## Escherichia coli potB Spermidine/putrescine transport system permease protein PotB [P0AFK4]

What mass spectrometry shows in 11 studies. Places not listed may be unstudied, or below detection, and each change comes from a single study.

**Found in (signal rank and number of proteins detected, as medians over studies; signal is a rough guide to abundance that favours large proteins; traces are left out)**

* cultured cells | no. 1200 of 2200 (7 studies, 590 to 1500)
* cultured cells (Escherichia coli with Escherichia virus T7) | no. 1400 of 2700 (1 study)
* cultured cells (Escherichia coli with Escherichia phage hildybeyeler) | no. 1400 of 2400 (1 study)
* biofilm | no. 1600 of 2400 (1 study)

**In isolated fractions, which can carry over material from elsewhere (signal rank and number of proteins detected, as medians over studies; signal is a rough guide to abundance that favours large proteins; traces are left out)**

* cultured cells, membrane vesicles, gradient fraction 4 | no. 400 of 2000 (1 study)
* cultured cells, membrane vesicles, gradient fraction 5 | no. 420 of 2000 (1 study)
* cultured cells, membrane vesicles, gradient fraction 3 | no. 380 of 1600 (1 study)
* cultured cells, membrane vesicles, gradient fraction 6 | no. 470 of 2000 (1 study)
* cultured cells, membranes | no. 480 of 2000 (1 study)
* cultured cells, membrane vesicles, gradient fraction 7 | no. 510 of 2000 (1 study)

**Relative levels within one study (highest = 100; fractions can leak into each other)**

* fractions of cultured cells: membrane vesicles, gradient fraction 4 100, membrane vesicles, gradient fraction 3 90, membrane vesicles, gradient fraction 5 87, membrane vesicles, gradient fraction 6 71, down to membrane vesicles 40